# Ribosomal protein L21E (60S), putative (Tc00.1047053506405.149) in Trypanosoma cruzi

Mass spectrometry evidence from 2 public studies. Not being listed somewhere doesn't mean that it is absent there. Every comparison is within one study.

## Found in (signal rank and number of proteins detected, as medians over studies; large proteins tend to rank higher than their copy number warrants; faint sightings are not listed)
• cultured cells | #79 of 1900 (1 study)
• cultured cells | #200 of 2600 (2 studies, 80 to 330)
• cultured cells (Trypanosoma cruzi with Rattus norvegicus) | #1400 of 3100 (1 study)

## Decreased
• metacyclic trypomastigotes vs epimastigotes, in Trypanosoma cruzi Sylvio X10 metacyclic trypomastigotes purified from culture vs Trypanosoma cruzi Sylvio X10 epimastigotes from axenic culture: 7.6-fold (n=4)
• amastigotes vs epimastigotes, in Trypanosoma cruzi Sylvio X10 amastigotes purified from infected H9-C2 cardiomyocyte cultures vs Trypanosoma cruzi Sylvio X10 epimastigotes from axenic culture: 5.5-fold (n=4)
• cell-derived trypomastigotes vs epimastigotes, in Trypanosoma cruzi Sylvio X10 cell culture-derived trypomastigotes from infected H9-C2 cardiomyocyte cultures vs Trypanosoma cruzi Sylvio X10 epimastigotes from axenic culture: 1.4-fold (n=4)